Title: Sus scrofa MAOA (Amine oxidase [flavin-containing] A) [Q6Q2J0]

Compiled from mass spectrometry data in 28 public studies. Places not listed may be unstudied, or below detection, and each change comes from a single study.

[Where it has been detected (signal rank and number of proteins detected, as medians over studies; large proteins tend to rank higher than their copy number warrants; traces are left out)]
jejunum [no. 110 of 3500 (1 study)]
lung [no. 130 of 4600 (1 study)]
ileum [no. 130 of 3300 (1 study)]
kidney [no. 180 of 3300 (1 study)]
anterior pituitary cells [no. 260 of 6400 (1 study)]
duodenum [no. 200 of 3500 (1 study)]
cecum [no. 240 of 3500 (1 study)]
proximal colon [no. 260 of 3500 (1 study)]
lung [no. 320 of 4200 (2 studies, 170 to 460)]
glomerulus [no. 190 of 1400 (1 study)]
sperm [no. 220 of 1700 (1 study)]
lung lower lobe [no. 310 of 3200 (1 study)]
distal colon [no. 340 of 3200 (1 study)]
lung upper lobe [no. 340 of 2900 (1 study)]
sperm [no. 290 of 1800 (1 study)]
caudate nucleus [no. 550 of 5100 (1 study)]
artery [no. 360 of 2100 (1 study)]
adenohypophysis [no. 510 of 2600 (1 study)]
stomach pylorus [no. 570 of 3000 (1 study)]
endometrium [no. 790 of 5100 (1 study)]
breast [no. 580 of 2200 (1 study)]
right atrium [no. 1100 of 5200 (1 study)]
airway leukocytes [no. 810 of 2400 (1 study)]
cerebral cortex [no. 1100 of 4600 (1 study)]
liver [no. 1100 of 3700 (2 studies, 670 to 1400)]
left atrium [no. 1400 of 5200 (1 study)]
liver [no. 760 of 1500 (1 study)]
jejunum [no. 740 of 1300 (1 study)]
right ventricle [no. 1700 of 5000 (1 study)]
muscle satellite cells [no. 1400 of 2700 (1 study)]
pancreas [no. 2200 of 6500 (2 studies, 2000 to 2400)]
heart [no. 1400 of 2400 (1 study)]
heart left ventricle [no. 2000 of 3500 (1 study)]
left ventricle [no. 2500 of 5000 (1 study)]
granulosa cells [no. 2500 of 4300 (1 study)]
pancreatic ductal organoids [no. 4000 of 8300 (1 study)]

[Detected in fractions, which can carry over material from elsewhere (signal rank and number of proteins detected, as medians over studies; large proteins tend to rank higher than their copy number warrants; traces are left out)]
gastric parietal cells, tubulovesicles [no. 54 of 2400 (1 study)]
gastric parietal cells, stimulation-associated vesicles [no. 140 of 2400 (1 study)]
artery, decellularized extracellular matrix [no. 370 of 2400 (1 study)]
liver, microsomes [no. 480 of 1800 (1 study)]

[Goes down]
jejunum of 7-day-old piglets | PEDV infection vs uninfected control | 2.6-fold (n=7)

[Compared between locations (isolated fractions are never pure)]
gastrointestinal mucus of adult pig | jejunum vs proximal colon | 1.6-fold higher (n=3)